## Tstd3 (Thiosulfate sulfurtransferase like domain containing 3), Rattus norvegicus [G3V8W9]

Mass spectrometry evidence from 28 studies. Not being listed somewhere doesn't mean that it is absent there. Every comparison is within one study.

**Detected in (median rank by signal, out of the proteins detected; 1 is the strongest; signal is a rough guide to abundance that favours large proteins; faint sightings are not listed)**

• cerebellar white matter [rank 2000 of 4900 (1 study)]
• frontal cortex [rank 2300 of 5800 (2 studies, 2000 to 2600)]
• heart left ventricle [rank 2000 of 3900 (1 study)]
• hippocampus [rank 2600 of 6800 (4 studies, 1400 to 5000)]
• cerebral cortex [rank 2100 of 3900 (1 study)]
• brain [rank 2000 of 3600 (4 studies, 1400 to 3100)]
• cerebellum molecular layer [rank 2600 of 5100 (1 study)]
• spinal cord [rank 2900 of 6700 (2 studies, 2800 to 3000)]
• left ventricle [rank 2700 of 5400 (1 study)]
• nucleus accumbens [rank 2900 of 5900 (2 studies, 2800 to 2900)]
• PC12 cells [rank 2500 of 3900 (1 study)]
• neocortex [rank 2300 of 3300 (1 study)]
• right ventricle [rank 2900 of 5300 (1 study)]
• left atrium [rank 3100 of 5600 (1 study)]
• right atrium [rank 3100 of 5700 (1 study)]
• heart [rank 2900 of 4600 (5 studies, 1800 to 4300)]
• atrial cardiomyocytes [rank 2900 of 4400 (1 study)]
• kidney [rank 4200 of 7600 (2 studies, 4100 to 4300)]
• INS-1E cells [rank 5000 of 10000 (1 study)]

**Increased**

• liver of male Sprague-Dawley rats | pork protein diet vs casein diet | 1.7-fold (n=10)

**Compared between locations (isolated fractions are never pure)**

• Rattus norvegicus INS-1E cells | nucleus vs total lysate | 4.5-fold lower (n=3)